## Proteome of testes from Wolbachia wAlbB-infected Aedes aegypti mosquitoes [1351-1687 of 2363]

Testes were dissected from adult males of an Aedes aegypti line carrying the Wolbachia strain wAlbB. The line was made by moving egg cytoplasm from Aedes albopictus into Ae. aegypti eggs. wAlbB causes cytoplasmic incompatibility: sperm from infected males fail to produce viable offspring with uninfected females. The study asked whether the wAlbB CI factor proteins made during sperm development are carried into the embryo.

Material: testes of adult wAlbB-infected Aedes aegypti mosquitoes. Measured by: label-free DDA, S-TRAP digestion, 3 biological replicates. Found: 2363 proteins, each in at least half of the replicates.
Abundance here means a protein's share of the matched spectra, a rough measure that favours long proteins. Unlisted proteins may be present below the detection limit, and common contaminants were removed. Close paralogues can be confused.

1351. 5565701, Cytochrome c oxidase subunit 5A, mitochondrial | 0.018%
1352. 5564537, Peptide-N(4)-(N-acetyl-beta-glucosaminyl)asparagine amidase | 0.018%
1353. 5564010, Vesicle-associated membrane protein 7 | 0.018%
1354. 5579800, non-specific serine/threonine protein kinase | 0.018%
1355. 23687671, Uncharacterized protein | 0.018%
1356. 110680965, Band 4.1 C-terminal domain-containing protein | 0.018%
1357. 5576078, Actin-related protein 3 | 0.018%
1358. 5575287, Uncharacterized protein | 0.018%
1359. 5568940, Farnesoic acid O-methyl transferase domain-containing protein | 0.018%
1360. 5572023, VOC domain-containing protein | 0.018%
1361. 5569174, Uncharacterized protein | 0.018%
1362. 5579206, Serine/threonine-protein phosphatase 2A 55 kDa regulatory subunit B | 0.018%
1363. 5571262, Uncharacterized protein | 0.018%
1364. 5568099, CTLH domain-containing protein | 0.018%
1365. 5576223, NADH dehydrogenase [ubiquinone] 1 beta subcomplex subunit 4 | 0.018%
1366. 110674823, 5-hydroxyisourate hydrolase | 0.018%
1367. 5574975, MICOS complex subunit MIC10 | 0.018%
1368. 5570090, Uncharacterized protein | 0.018%
1369. 5564156, Short-chain specific acyl-CoA dehydrogenase, mitochondrial | 0.018%
1370. 5572696, ATP synthase subunit e, mitochondrial | 0.018%
1371. 5567770, omega-amidase | 0.018%
1372. 5579199, Uncharacterized protein | 0.018%
1373. 5568431, Ion transport domain-containing protein | 0.018%
1374. 5570136, Glutamate--cysteine ligase | 0.018%
1375. 5568916, Puromycin-sensitive aminopeptidase | 0.018%
1376. 23687581, Sm domain-containing protein | 0.018%
1377. 5573884, Kinesin-like protein | 0.018%
1378. 5564130, NADP-dependent oxidoreductase domain-containing protein | 0.018%
1379. 110677078, Uncharacterized protein | 0.018%
1380. 5575837, Protein kinase domain-containing protein | 0.018%
1381. 5572229, C2H2-type domain-containing protein | 0.018%
1382. 5571084, Uncharacterized protein | 0.018%
1383. 5571651, Uncharacterized protein | 0.018%
1384. 5567116, Pleckstrin homology domain-containing family F member 2 | 0.018%
1385. 5569787, Eukaryotic translation initiation factor 4 gamma 2 | 0.018%
1386. 5570229, Fatty acid synthase | 0.018%
1387. 5564319, Uncharacterized protein | 0.018%
1388. 5575625, Transferrin-like domain-containing protein | 0.017%
1389. CYP9M6v2, Cytochrome P450 monooxygenase CYP9M6v2 | 0.017%
1390. 5573460, Uncharacterized protein | 0.017%, seen in 2 of 3
1391. 5579053, Ubiquitin thioesterase OTU | 0.017%
1392. 5573467, Guanine nucleotide-binding protein alpha-q | 0.017%
1393. AAEL012172, S-methyl-5'-thioadenosine phosphorylase | 0.017%
1394. 5577972, Metalloendopeptidase | 0.017%
1395. 5570524, Proteasome inhibitor PI31 subunit | 0.017%
1396. 5566006, Cilia- and flagella-associated protein 44 | 0.017%
1397. 5580241, Uncharacterized protein | 0.017%
1398. 5566864, Uncharacterized protein | 0.017%
1399. 5570913, Importin N-terminal domain-containing protein | 0.017%
1400. 5564513, WD_REPEATS_REGION domain-containing protein | 0.017%
1401. 5568408, glutathione transferase | 0.017%
1402. 5580112, Uncharacterized protein | 0.017%
1403. 5567898, AB hydrolase-1 domain-containing protein | 0.017%
1404. 5577289, Uncharacterized protein | 0.017%
1405. 5573132, Uncharacterized protein | 0.017%
1406. 5573535, AB hydrolase-1 domain-containing protein | 0.017%
1407. 110681031, glycine hydroxymethyltransferase | 0.017%
1408. 5576605, Vesicle-fusing ATPase | 0.017%
1409. 110673991, vesicle-fusing ATPase | 0.017%
1410. 5568914, Uncharacterized protein | 0.017%
1411. 5576215, 40S ribosomal protein S26 | 0.017%
1412. 5571447, ENTH domain-containing protein | 0.017%
1413. 110677851, Enoyl reductase (ER) domain-containing protein | 0.017%
1414. 5568222, Uncharacterized protein | 0.017%
1415. 110678485, Cytochrome b5 heme-binding domain-containing protein | 0.017%
1416. FERH, Ferritin heavy chain | 0.017%
1417. 5566316, J domain-containing protein | 0.017%
1418. 110678950, Uncharacterized protein | 0.017%
1419. 110676045, 40S ribosomal protein S27 | 0.017%
1420. 5574870, Dynein light chain | 0.017%
1421. 5578104, Regulator of microtubule dynamics protein 1 | 0.017%
1422. 5572640, Uncharacterized protein | 0.017%
1423. 5572074, DUF255 domain-containing protein | 0.017%
1424. 5577991, Uncharacterized protein | 0.017%
1425. 5571886, Eukaryotic translation initiation factor 5B | 0.017%
1426. 5573431, Major facilitator superfamily (MFS) profile domain-containing protein | 0.017%
1427. 5577997, C2H2-type domain-containing protein | 0.017%
1428. 5574507, Uncharacterized protein | 0.017%
1429. 5566741, Axonemal 84 kDa protein | 0.017%
1430. 5564024, COP9 signalosome complex subunit 6 | 0.017%
1431. 5578101, Signal peptidase complex subunit 2 | 0.017%
1432. 5571406, Enoyl-coa hydratase/isomerase | 0.016%
1433. 5569534, EF-hand domain-containing protein | 0.016%
1434. 5566845, Uncharacterized protein | 0.016%
1435. 5566033, Carboxylesterase type B domain-containing protein | 0.016%
1436. eIF3-S7, Eukaryotic translation initiation factor 3 subunit D | 0.016%
1437. 5569632, Vacuolar H+-ATPase V0 sector accessory subunit S1 | 0.016%
1438. 110681498, Eukaryotic translation initiation factor 3 subunit D | 0.016%
1439. 5576370, Integrin beta | 0.016%
1440. 5574080, Structural maintenance of chromosomes protein 5 | 0.016%
1441. 5563786, Large ribosomal subunit protein eL42 | 0.016%
1442. 5572625, Uncharacterized protein | 0.016%
1443. 110679312, Coiled-coil domain-containing protein | 0.016%
1444. 23687793, Putative rhythmically | 0.016%
1445. CRALBP2, CRALBP isoform 2 | 0.016%
1446. 110680429, Phosphoribosylamine--glycine ligase | 0.016%
1447. 5574519, Vacuolar protein sorting-associated protein 29 | 0.016%
1448. 5563919, Uncharacterized protein | 0.016%
1449. 5576972, Uncharacterized protein | 0.016%
1450. 5571544, Cytochrome P450 | 0.016%
1451. 110681523, Sm protein F | 0.016%
1452. 5576416, Carboxylic ester hydrolase | 0.016%
1453. 5565257, Uncharacterized protein | 0.016%
1454. 5575533, GDP-mannose pyrophosphorylase A | 0.016%
1455. 5569466, non-specific serine/threonine protein kinase | 0.016%
1456. 5571480, Solute carrier organic anion transporter family member | 0.016%
1457. 23687643, Protein BCCIP homolog | 0.016%
1458. 5579820, Adenosylhomocysteinase | 0.016%
1459. 5576572, Myosin i | 0.016%
1460. 5576075, NEDD8-activating enzyme E1 catalytic subunit | 0.016%
1461. 5577910, 60S ribosomal protein 15.5kD/SNU13 | 0.016%
1462. 5577468, Uncharacterized protein | 0.016%
1463. 110681137, Tr-type G domain-containing protein | 0.015%
1464. 5571151, Uncharacterized protein | 0.015%
1465. 5572347, Uncharacterized protein | 0.015%
1466. 5569898, NADH dehydrogenase [ubiquinone] 1 beta subcomplex subunit 11, mitochondrial | 0.015%
1467. 5576283, Dual E2 ubiquitin-conjugating enzyme/E3 ubiquitin-protein ligase BIRC6 | 0.015%
1468. 5570062, Uncharacterized protein | 0.015%
1469. 5575822, LRRCT domain-containing protein | 0.015%
1470. 5575924, Tr-type G domain-containing protein | 0.015%
1471. 5565370, Uncharacterized protein | 0.015%
1472. 5565279, Uncharacterized protein | 0.015%
1473. 5572772, Small ribosomal subunit protein mS39 | 0.015%
1474. 5563578, Uncharacterized protein | 0.015%
1475. 5572780, Uncharacterized protein | 0.015%
1476. 5567463, Ubiquitin-like-conjugating enzyme ATG3 | 0.015%
1477. 5575417, DNA replication licensing factor MCM3 | 0.015%
1478. 5570416, Calponin | 0.015%
1479. 5573828, Protein DPCD | 0.015%
1480. 5571387, UBC core domain-containing protein | 0.015%
1481. 5566370, Dynein light chain roadblock | 0.015%
1482. 110675670, Uncharacterized protein | 0.015%
1483. Nubp1, Cytosolic Fe-S cluster assembly factor Nubp1 homolog | 0.015%
1484. 5565055, Synaptosomal-associated protein | 0.015%
1485. 110680370, Dynamin-type G domain-containing protein | 0.015%
1486. 5564882, Uncharacterized protein | 0.015%
1487. 5577566, Large ribosomal subunit protein eL43 | 0.015%
1488. 5572691, Dynein light chain | 0.015%
1489. 5573265, Cytosolic Fe-S cluster assembly factor NUBP1 homolog | 0.015%
1490. 5574676, Uncharacterized protein | 0.015%
1491. 5572992, 28 kDa heat- and acid-stable phosphoprotein (PDGF-associated protein), putative | 0.015%
1492. 110681383, SEC63 protein, putative | 0.015%
1493. 5564212, 60S ribosomal protein L29 | 0.015%
1494. 5566454, DNA/pantothenate metabolism flavoprotein C-terminal domain-containing protein | 0.015%
1495. 5573534, L-type lectin-like domain-containing protein | 0.015%
1496. 5575710, Uncharacterized protein | 0.015%
1497. 5573103, Beta-ureidopropionase | 0.015%
1498. 5578144, tryptophan--tRNA ligase | 0.015%
1499. 5564092, Dynein heavy chain 12, axonemal | 0.015%
1500. 5564363, Uncharacterized protein | 0.015%
1501. 5564472, Uncharacterized protein | 0.015%
1502. 5579061, Uncharacterized protein | 0.015%
1503. 5571567, Glutathione synthetase | 0.015%
1504. 5571414, Actin-related protein 2/3 complex subunit 4 | 0.015%
1505. 5574180, Delta-aminolevulinic acid dehydratase | 0.015%
1506. 5578521, DRBM domain-containing protein | 0.015%
1507. 110680422, Cytidine deaminase | 0.015%
1508. 110677776, Uncharacterized protein | 0.015%
1509. 110675476, Uncharacterized protein | 0.015%
1510. 5578149, Cullin family profile domain-containing protein | 0.015%
1511. 5578729, Uncharacterized protein | 0.015%
1512. 5576007, Winged helix-turn-helix domain-containing protein | 0.015%
1513. 5565981, Glycylpeptide N-tetradecanoyltransferase | 0.015%
1514. 5571409, Thioredoxin domain-containing protein | 0.015%
1515. 5573231, Caprin-1 dimerization domain-containing protein | 0.015%
1516. 5575379, Cilia- and flagella-associated protein 157 | 0.015%
1517. 5577020, Uncharacterized protein | 0.015%
1518. 5571011, Transcriptional coactivator p15 (PC4) C-terminal domain-containing protein | 0.015%
1519. 110674299, Uncharacterized protein | 0.015%
1520. 5567207, Major facilitator superfamily (MFS) profile domain-containing protein | 0.015%
1521. 5566455, non-specific serine/threonine protein kinase | 0.015%
1522. 5570923, Uncharacterized protein | 0.015%
1523. 5565274, Argininosuccinate synthase | 0.015%
1524. 23687829, phenylalanine--tRNA ligase | 0.015%, seen in 2 of 3
1525. 5578929, Uncharacterized protein | 0.015%
1526. 110680825, Uncharacterized protein | 0.015%
1527. 5574230, Uncharacterized protein | 0.015%
1528. 110675757, DUF4485 domain-containing protein | 0.014%
1529. 5568669, DNA replication licensing factor MCM2 | 0.014%
1530. 5574555, Small nuclear ribonucleoprotein E | 0.014%
1531. 110675667, Mitochondrial import receptor subunit TOM22 homolog | 0.014%
1532. 5575182, Transforming growth factor beta-1-induced transcript 1 protein | 0.014%
1533. 5564782, Prefoldin subunit 3 | 0.014%
1534. 5576560, RRM domain-containing protein | 0.014%
1535. 5576630, Uncharacterized protein | 0.014%
1536. 5566651, Protein YIF1 | 0.014%
1537. 5568453, Uncharacterized protein | 0.014%
1538. 5574064, Importin subunit alpha | 0.014%
1539. 5577802, Vacuolar protein sorting-associated protein 35 | 0.014%
1540. 5572516, Uncharacterized protein | 0.014%
1541. 5576079, MICOS complex subunit MIC13 | 0.014%
1542. 5564604, Uncharacterized protein | 0.014%
1543. 5579949, type I protein arginine methyltransferase | 0.014%
1544. CARM1, Histone-arginine methyltransferase CARMER | 0.014%
1545. 5568730, FGGY carbohydrate kinase domain-containing protein | 0.014%
1546. 5580168, Uncharacterized protein | 0.014%
1547. 5564447, Uncharacterized protein | 0.014%
1548. 5567495, Clathrin light chain | 0.014%
1549. 5563955, Serine/threonine-protein phosphatase | 0.014%
1550. 5576962, Uncharacterized protein | 0.014%
1551. 5576934, Vesicle trafficking protein SEC22 | 0.014%
1552. 5572378, Dihydrolipoamide acetyltransferase component of pyruvate dehydrogenase complex | 0.014%
1553. 110680787, Uncharacterized protein | 0.014%
1554. 5571690, Uncharacterized protein | 0.014%
1555. 5570670, NADH dehydrogenase [ubiquinone] 1 beta subcomplex subunit 7 | 0.014%
1556. 5578091, Uncharacterized protein | 0.014%
1557. 23687627, GYF domain-containing protein | 0.014%
1558. 5564603, DNA replication licensing factor MCM4 | 0.014%
1559. 5569682, cGMP-dependent protein kinase | 0.014%
1560. 5566804, EF-hand domain-containing protein | 0.014%
1561. 5578234, Uncharacterized protein | 0.014%
1562. 5569267, Charged multivesicular body protein 3 | 0.014%
1563. 5576198, Uncharacterized protein | 0.014%
1564. 5572853, Uncharacterized protein | 0.014%
1565. 5576986, Uncharacterized protein | 0.014%
1566. 5572308, Metallo-beta-lactamase domain-containing protein | 0.014%
1567. 110679512, Uncharacterized protein | 0.014%
1568. 5580279, Rna polymerase ii c-terminal domain-binding protein ra4 | 0.014%
1569. 110675562, Methyltransferase domain-containing protein | 0.014%
1570. 110680303, PABS domain-containing protein | 0.014%
1571. 5570014, UBC core domain-containing protein | 0.014%
1572. AAEL010326, Phosphotriesterase-related protein | 0.014%
1573. 5575483, Uncharacterized protein | 0.014%
1574. 110676515, Uncharacterized protein | 0.014%
1575. 5571583, E3 ubiquitin-protein ligase | 0.014%
1576. 5579903, SMP-30/Gluconolactonase/LRE-like region domain-containing protein | 0.014%
1577. 5569556, Uncharacterized protein | 0.014%
1578. 5578706, Uncharacterized protein | 0.014%
1579. 5567160, EF-hand domain-containing protein | 0.014%
1580. 5568896, Fatty acyl-CoA reductase | 0.014%
1581. AAEL000016, Esterase AAEL000016 | 0.014%
1582. 5576101, Uncharacterized protein | 0.014%
1583. 5569540, Alpha-endosulfine | 0.014%
1584. 5570040, Single domain-containing protein | 0.014%
1585. 5564976, Glyoxylate/hydroxypyruvate reductase | 0.014%
1586. 5564516, ATP synthase F1 subunit epsilon | 0.014%
1587. 5566542, Uncharacterized protein | 0.014%
1588. 5571779, Ig-like domain-containing protein | 0.014%
1589. 110680199, Amidase domain-containing protein | 0.014%
1590. 110680664, Integral membrane protein 2 | 0.014%
1591. 5572798, Integral membrane protein 2 | 0.014%
1592. 5563763, sulfite oxidase | 0.014%
1593. 110680246, Uncharacterized protein | 0.014%
1594. 5564411, Mitotic checkpoint protein mad1 | 0.014%
1595. 5565318, 26S proteasome regulatory complex subunit RPN11 | 0.014%
1596. 5574815, ATP-dependent RNA helicase | 0.014%
1597. 23687749, Uncharacterized protein | 0.014%
1598. 5567173, Striatin N-terminal domain-containing protein | 0.014%
1599. 5577322, Uncharacterized protein | 0.014%
1600. 5575142, Acetyl-coenzyme A synthetase | 0.014%
1601. 5579855, Oxysterol-binding protein | 0.014%
1602. 5574074, Dipeptidyl-peptidase | 0.014%
1603. 5570930, Uncharacterized protein | 0.014%, seen in 2 of 3
1604. A0A6I8TSW4, Uncharacterized protein | 0.014%, seen in 2 of 3
1605. 110681520, Glycerol-3-phosphate acyltransferase | 0.014%, seen in 2 of 3
1606. 5568724, Phospholipid/glycerol acyltransferase domain-containing protein | 0.014%, seen in 2 of 3
1607. 5567970, trypsin | 0.013%, seen in 2 of 3
1608. 5564582, Elongator complex protein 4 | 0.013%
1609. 110675310, Uncharacterized protein | 0.013%
1610. 5564548, Uncharacterized protein | 0.013%
1611. 5566848, Proteasome activator complex subunit 4 | 0.013%
1612. 5578318, HMG box domain-containing protein | 0.013%
1613. 5575996, peptidyl-tRNA hydrolase | 0.013%
1614. 5563689, Pacifastin domain-containing protein | 0.013%
1615. 110680487, K Homology domain-containing protein | 0.013%
1616. 5573948, Dolichyl-diphosphooligosaccharide--protein glycosyltransferase subunit DAD1 | 0.013%
1617. 110677777, Uncharacterized protein | 0.013%
1618. 5577183, Sm domain-containing protein | 0.013%
1619. 5568553, Glutaredoxin | 0.013%
1620. 110678186, Uncharacterized protein | 0.013%
1621. 5569891, Trafficking protein particle complex subunit | 0.013%
1622. 5569673, CSN8/PSMD8/EIF3K domain-containing protein | 0.013%
1623. 5568291, RNA-binding protein 8A | 0.013%
1624. 23687502, Uncharacterized protein | 0.013%
1625. 5567075, Peptidyl-prolyl cis-trans isomerase g, ppig | 0.013%, seen in 2 of 3
1626. 5577537, Ras-related protein Rab-14 | 0.013%, seen in 2 of 3
1627. 5573337, small monomeric GTPase | 0.013%, seen in 2 of 3
1628. 5569566, Cytochrome c oxidase subunit VIIa | 0.013%
1629. 5568448, Raptor N-terminal CASPase-like domain-containing protein | 0.013%
1630. 110677685, 40S ribosomal protein S21 | 0.013%
1631. 5570661, Secreted protein | 0.013%
1632. 5568367, Uridine diphosphate glucose pyrophosphatase NUDT14 | 0.013%
1633. 5570703, Non-structural maintenance of chromosomes element 4 | 0.013%
1634. 110679637, Uncharacterized protein | 0.013%
1635. 5574542, Phosphatidylinositol-4,5-bisphosphate 4-phosphatase | 0.013%
1636. eIF3-S4-1, Eukaryotic translation initiation factor 3 subunit G | 0.013%
1637. 5578941, Methionine aminopeptidase | 0.013%
1638. 5567592, Histone acetyltransferase type B catalytic subunit | 0.013%
1639. 110680375, Aminopeptidase N-like N-terminal domain-containing protein | 0.013%
1640. 5579062, Uncharacterized protein | 0.013%
1641. 5567722, Transmembrane emp24 domain-containing protein bai | 0.013%
1642. 110678058, Bacterial surface antigen (D15) domain-containing protein | 0.013%
1643. 5579660, Dehydrogenase-like protein | 0.013%
1644. 5575085, Transferrin-like domain-containing protein | 0.013%
1645. 5566024, Carboxylic ester hydrolase | 0.013%
1646. 110681470, H15 domain-containing protein | 0.013%
1647. 5570063, Uncharacterized protein | 0.013%
1648. 5568871, Uncharacterized protein | 0.013%
1649. 5571204, Fibronectin type-III domain-containing protein | 0.013%
1650. 5566165, Uncharacterized protein | 0.013%
1651. 5576312, Uncharacterized protein | 0.013%
1652. 5579259, C-factor | 0.013%
1653. 5577105, DUF3456 domain-containing protein | 0.013%
1654. 5568877, ODAD1 central coiled coil region domain-containing protein | 0.013%
1655. 23687841, Nucleolar protein 56 | 0.013%
1656. 5567301, Condensin complex subunit 2 | 0.013%
1657. 5570560, Survival of motor neuron-related-splicing factor 30 | 0.013%
1658. 5570348, Uncharacterized protein | 0.013%
1659. 5570864, Uncharacterized protein | 0.013%
1660. 5574678, Uncharacterized protein | 0.013%, seen in 2 of 3
1661. 5564019, Growth hormone-induced protein | 0.013%, seen in 2 of 3
1662. 5577380, Luciferin 4-monooxygenase | 0.013%
1663. 5578556, L-serine deaminase | 0.013%
1664. 110680302, Uncharacterized protein | 0.013%
1665. 5566281, Acyl-coenzyme A oxidase | 0.013%
1666. 5568139, Uncharacterized protein | 0.013%
1667. 5566283, E3 ubiquitin protein ligase | 0.013%
1668. 5574733, Cilia- and flagella-associated protein 251 | 0.013%
1669. 5579045, Glutaredoxin-2, mitochondrial | 0.013%
1670. 110679011, C2HC/C3H-type domain-containing protein | 0.013%
1671. 110675486, Uncharacterized protein | 0.013%
1672. 110680229, Uncharacterized protein | 0.013%
1673. 5573411, histidine--tRNA ligase | 0.013%
1674. 5569897, PDZ GRASP-type domain-containing protein | 0.013%
1675. 5575696, Conserved insect protein | 0.013%
1676. 5566810, NTPase_I-T domain-containing protein | 0.013%
1677. 5578902, Gamma-tubulin complex component | 0.013%
1678. 5566875, Inositol polyphosphate-related phosphatase domain-containing protein | 0.013%
1679. 110677773, CHK kinase-like domain-containing protein | 0.013%, seen in 2 of 3
1680. 5569759, Uncharacterized protein | 0.013%
1681. 5576059, ANKLE2 third alpha/beta domain-containing protein | 0.013%
1682. 5576865, Tubulin gamma chain | 0.013%
1683. 5576012, Uncharacterized protein | 0.013%
1684. 5576475, CHK domain-containing protein | 0.013%, seen in 2 of 3
1685. 5566521, carnitine O-palmitoyltransferase | 0.013%
1686. 5576272, Tubulin alpha chain | 0.013%
1687. 5569864, Uncharacterized protein | 0.013%